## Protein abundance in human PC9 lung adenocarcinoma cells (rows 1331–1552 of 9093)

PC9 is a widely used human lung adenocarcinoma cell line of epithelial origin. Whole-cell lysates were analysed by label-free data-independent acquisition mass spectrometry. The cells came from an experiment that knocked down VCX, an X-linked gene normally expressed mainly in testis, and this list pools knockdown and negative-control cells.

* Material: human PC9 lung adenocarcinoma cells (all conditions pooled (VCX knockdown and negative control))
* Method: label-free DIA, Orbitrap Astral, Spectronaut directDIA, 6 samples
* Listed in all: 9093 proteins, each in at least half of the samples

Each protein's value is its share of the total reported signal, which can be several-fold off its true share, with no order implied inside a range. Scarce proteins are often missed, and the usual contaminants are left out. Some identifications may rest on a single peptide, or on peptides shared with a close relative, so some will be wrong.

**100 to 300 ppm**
* 100913218, porimin precursor
* 105990535, coagulation factor V precursor
* 10835049, transforming protein RhoA precursor
* 10835067, lupus La protein
* 10835143, complement decay-accelerating factor isoform 1 preproprotein
* 10863925, DNA-directed RNA polymerases I, II, and III subunit RPABC5
* 109948302, transmembrane protein 97
* 11034845, regulation of nuclear pre-mRNA domain-containing protein 1B
* 11056061, thymosin beta-4
* 112789562, gamma-interferon-inducible protein 16 isoform 2
* 11386139, 1-phosphatidylinositol 4,5-bisphosphate phosphodiesterase beta-3 isoform 1
* 115387104, 4-trimethylaminobutyraldehyde dehydrogenase
* 11545863, methylcrotonoyl-CoA carboxylase beta chain, mitochondrial
* 116174780, protein transport protein Sec24A isoform 1
* 117190254, heterogeneous nuclear ribonucleoproteins C1/C2 isoform b
* 118572588, cyclin-F
* 123701900, solute carrier family 12 member 7
* 12408675, prefoldin subunit 2
* 124494247, unconventional myosin-Ic isoform b
* 126362983, RRP15-like protein
* 13129104, coiled-coil domain-containing protein 86
* 13325075, sulfhydryl oxidase 1 isoform a precursor
* 13376007, isochorismatase domain-containing protein 2, mitochondrial isoform 2
* 133925811, transportin-1 isoform 1
* 14149680, extended synaptotagmin-1 isoform 2
* 14210504, AP-1 complex subunit mu-1 isoform 2
* 14249398, PHD finger-like domain-containing protein 5A
* 14269586, 28S ribosomal protein S26, mitochondrial
* 146134388, YLP motif-containing protein 1
* 148491070, CTP synthase 1
* 148664230, ankyrin repeat and LEM domain-containing protein 2
* 153945728, microtubule-associated protein 1B
* 15553127, hexokinase-2
* 156564401, vesicle-fusing ATPase
* 156766050, protein AHNAK2
* 157311635, protein FAM83H
* 157419138, laminin subunit gamma-2 isoform a precursor
* 157738609, E3 ubiquitin-protein ligase HECTD3
* 15826852, Golgi resident protein GCP60
* 162329583, cleavage and polyadenylation specificity factor subunit 6
* 164519146, transcriptional repressor p66-alpha
* 16507200, ubiquitin carboxyl-terminal hydrolase 28
* 16554611, 28S ribosomal protein S15, mitochondrial
* 169234661, tumor protein 63 isoform 4
* 16936528, cyclin-dependent kinase 2 isoform 1
* 171906582, coiled-coil domain-containing protein 47 precursor
* 18375673, regulator of nonsense transcripts 1
* 18644734, beta-catenin-like protein 1
* 18699732, 45 kDa calcium-binding protein isoform 2 precursor
* 187281616, NADH dehydrogenase [ubiquinone] iron-sulfur protein 7, mitochondrial
* 187829360, aurora kinase A-interacting protein
* 188497756, ubiquitin-associated protein 2-like isoform b
* 193211480, superkiller viralicidic activity 2-like 2
* 194363762, GTPase HRas isoform 1
* 19557702, surfeit locus protein 6
* 195976805, hypoxia up-regulated protein 1 precursor
* 197333695, poly(A)-specific ribonuclease PARN isoform 2
* 19913424, V-type proton ATPase catalytic subunit A
* 19913432, V-type proton ATPase subunit d 1
* 19923236, nuclear autoantigen Sp-100 isoform 2
* 20149496, EF-hand domain-containing protein D1 isoform 1
* 20149568, NADH dehydrogenase [ubiquinone] flavoprotein 1, mitochondrial isoform 1 precursor
* 20270249, ribonuclease P/MRP protein subunit POP5 isoform a
* 20270371, carboxymethylenebutenolidase homolog
* 209862819, FXYD domain-containing ion transport regulator 3 isoform 2 precursor
* 209862901, dehydrogenase/reductase SDR family member 1
* 209869995, trifunctional purine biosynthetic protein adenosine-3 isoform 1
* 21265040, 39S ribosomal protein L22, mitochondrial isoform a
* 21265096, 39S ribosomal protein L50, mitochondrial
* 21361356, mitochondrial import receptor subunit TOM34
* 21361370, glycogen phosphorylase, brain form
* 21536466, tyrosine-protein kinase receptor UFO isoform 1 precursor
* 215983058, magnesium transporter protein 1
* 217272849, prolyl 4-hydroxylase subunit alpha-1 isoform 2 precursor
* 217330598, glyoxalase domain-containing protein 4
* 22035590, 39S ribosomal protein L24, mitochondrial
* 221316632, coatomer subunit beta
* 224028279, transmembrane protein 205
* 224549005, splicing factor 45
* 224809472, ankycorbin isoform a
* 225007652, ribonucleases P/MRP protein subunit POP1
* 22538467, proteasome subunit beta type-4
* 225579078, retinol dehydrogenase 13 isoform 1 precursor
* 22748747, protein LSM12 homolog
* 23200008, alpha/beta hydrolase domain-containing protein 11 isoform 1
* 239787829, glioma tumor suppressor candidate region gene 2 protein
* 24307969, cytoplasmic FMR1-interacting protein 1 isoform a
* 24497453, nuclear pore complex protein Nup88
* 24762236, pre-mRNA-splicing factor 38A
* 24797086, importin-5
* 26051235, nuclear pore complex protein Nup133
* 260656032, palladin isoform 3
* 260763955, NADH dehydrogenase [ubiquinone] 1 alpha subcomplex subunit 13
* 26667177, 39S ribosomal protein L46, mitochondrial
* 271398239, cytosolic non-specific dipeptidase isoform 1
* 27501446, density-regulated protein
* 27545326, SWI/SNF-related matrix-associated actin-dependent regulator of chromatin subfamily B member 1 isoform a
* 284795266, signal recognition particle receptor subunit beta
* 28872734, 39S ribosomal protein L43, mitochondrial isoform a
* 28872792, CDK5 regulatory subunit-associated protein 3 isoform b
* 29171702, inorganic pyrophosphatase 2, mitochondrial isoform 1 precursor
* 293336691, histone deacetylase 2
* 296010961, zinc finger protein 185 isoform 2
* 296010963, zinc finger protein 185 isoform 3
* 297206823, NADH dehydrogenase [ubiquinone] iron-sulfur protein 5
* 29789409, mimitin, mitochondrial
* 29826294, Golgi reassembly-stacking protein 2 isoform 1
* 30026034, adenosine 3'-phospho 5'-phosphosulfate transporter 1 precursor
* 301069416, nuclear pore glycoprotein p62
* 301171345, tubulin alpha-8 chain isoform 2
* 311771647, actin-related protein 2/3 complex subunit 4 isoform c
* 312032348, RNA-binding protein 12
* 313760643, SUN domain-containing protein 2 isoform a
* 315259111, NEDD8-MDP1 protein
* 31542509, ADP-dependent glucokinase precursor
* 31563537, CLIP-associating protein 1 isoform 1
* 31881687, replication factor C subunit 4
* 31982904, nucleoporin NUP53
* 320461539, adenosine kinase isoform d
* 32455244, serine/threonine-protein phosphatase 2A 65 kDa regulatory subunit A beta isoform isoform b
* 32483399, serine/threonine-protein kinase PAK 2
* 32528282, cytosolic acyl coenzyme A thioester hydrolase isoform hBACHb
* 32698876, COX assembly mitochondrial protein homolog
* 33300635, zinc finger protein-like 1
* 33469985, peptidyl-prolyl cis-trans isomerase FKBP9 precursor
* 33946297, DBIRD complex subunit ZNF326 isoform 1
* 34335134, protein SEC13 homolog isoform 1
* 373432684, ubiquitin-conjugating enzyme E2 L3 isoform 4
* 37620210, cytochrome c oxidase protein 20 homolog
* 379317145, sorcin isoform C
* 38176151, protein lunapark
* 38202214, protein transport protein Sec23A
* 38202217, proto-oncogene tyrosine-protein kinase Src
* 38373673, synaptonemal complex protein 2
* 38505222, protein disulfide-isomerase TMX3 precursor
* 38570081, CUGBP Elav-like family member 1 isoform 2
* 393715117, DNA dC-_dU-editing enzyme APOBEC-3B isoform a
* 39652628, constitutive coactivator of PPAR-gamma-like protein 1
* 39753957, torsin-1A-interacting protein 1 isoform 2
* 39777597, protein-glutamine gamma-glutamyltransferase 2 isoform a
* 39995109, ganglioside GM2 activator isoform 1 precursor
* 40556376, putative oxidoreductase GLYR1
* 41327781, NADH dehydrogenase [ubiquinone] 1 alpha subcomplex assembly factor 3 isoform a precursor
* 42822874, ribonuclease inhibitor
* 4502171, adenine phosphoribosyltransferase isoform a
* 4502211, ADP-ribosylation factor 6
* 4503475, elongation factor 1-alpha 2
* 4504193, transcription initiation factor IIB
* 4504431, high mobility group protein HMGI-C isoform a
* 4504747, integrin alpha-3 isoform a precursor
* 4504901, importin subunit alpha-4
* 4505355, NADH dehydrogenase [ubiquinone] 1 alpha subcomplex subunit 2 isoform 1
* 4505371, NADH dehydrogenase [ubiquinone] iron-sulfur protein 8, mitochondrial precursor
* 4505581, interferon-inducible double stranded RNA-dependent protein kinase activator A isoform 1
* 4505941, DNA-directed RNA polymerase II subunit RPB2
* 4506921, small glutamine-rich tetratricopeptide repeat-containing protein alpha
* 4507047, high affinity cationic amino acid transporter 1
* 4507143, sorting nexin-3 isoform a
* 4507783, ubiquitin-conjugating enzyme E2 H isoform 1
* 4507873, prefoldin subunit 3
* 4557497, C-terminal-binding protein 1 isoform 1
* 4557581, fatty acid-binding protein, epidermal
* 4557741, platelet-activating factor acetylhydrolase IB subunit alpha
* 4557761, DNA mismatch repair protein Msh2 isoform 1
* 4557831, pterin-4-alpha-carbinolamine dehydratase precursor
* 45827706, protein quaking isoform HQK-5
* 4757714, low molecular weight phosphotyrosine protein phosphatase isoform c
* 4757812, ATP synthase subunit f, mitochondrial isoform 2a
* 4757826, beta-2-microglobulin precursor
* 4758556, U4/U6 small nuclear ribonucleoprotein Prp3
* 4758772, NADH dehydrogenase [ubiquinone] 1 alpha subcomplex subunit 3
* 47933379, alpha-soluble NSF attachment protein
* 48255933, non-histone chromosomal protein HMG-14
* 4826657, caldesmon isoform 2
* 4827050, ubiquitin carboxyl-terminal hydrolase 14 isoform a
* 48717495, chondroitin sulfate glucuronyltransferase precursor
* 4885063, fructose-bisphosphate aldolase C
* 4885399, structural maintenance of chromosomes protein 3
* 501353446, testis-expressed sequence 264 protein isoform 1 precursor
* 50511943, exosome complex component RRP40 isoform 1
* 52630440, peptidyl-prolyl cis-trans isomerase FKBP8
* 5453690, dnaJ homolog subfamily B member 1
* 5454084, serine palmitoyltransferase 1 isoform a
* 55749769, pre-mRNA-splicing factor CWC22 homolog
* 55769543, 39S ribosomal protein L14, mitochondrial
* 56243583, WD repeat-containing protein 18
* 56549123, dynamin-2 isoform 2
* 56676393, rho GDP-dissociation inhibitor 2
* 56682953, epidermal growth factor receptor kinase substrate 8
* 5729850, guanine nucleotide-binding protein G(k) subunit alpha
* 5803092, methionine aminopeptidase 2
* 61742777, leucyl-cystinyl aminopeptidase isoform 1
* 61744483, 4F2 cell-surface antigen heavy chain isoform f
* 62739173, mRNA export factor
* 6274550, NADH dehydrogenase [ubiquinone] 1 beta subcomplex subunit 9
* 66932916, mitogen-activated protein kinase 1
* 66932947, alpha-2-macroglobulin precursor
* 67089149, protein PML isoform 1
* 67782307, superoxide dismutase
* 6857818, nucleoplasmin-3
* 6912478, importin subunit alpha-7
* 70980549, protein RRP5 homolog
* 71040092, arfaptin-1 isoform 2
* 7242140, ATP-dependent Clp protease ATP-binding subunit clpX-like, mitochondrial precursor
* 72534712, endoplasmic reticulum-Golgi intermediate compartment protein 1
* 73623030, carnitine O-palmitoyltransferase 1, liver isoform isoform 1
* 74027265, kunitz-type protease inhibitor 1 isoform 2 precursor
* 7657649, tropomodulin-3
* 7657683, cystine/glutamate transporter
* 7661914, 26S proteasome non-ATPase regulatory subunit 6 isoform 2
* 7661952, squamous cell carcinoma antigen recognized by T-cells 3
* 7662645, 28S ribosomal protein S18b, mitochondrial
* 7662677, ribosome biogenesis protein NSA2 homolog isoform 1
* 7705618, 39S ribosomal protein L11, mitochondrial isoform a
* 7706339, peptidyl-prolyl cis-trans isomerase-like 1
* 82546824, forkhead box protein K1
* 83267868, dynein light chain 1, cytoplasmic
* 87162455, clustered mitochondria protein homolog
* 91807125, protein FAM3C precursor
* 94721261, 2',3'-cyclic-nucleotide 3'-phosphodiesterase
* 9558733, transformer-2 protein homolog alpha
* 9910184, COX assembly mitochondrial protein 2 homolog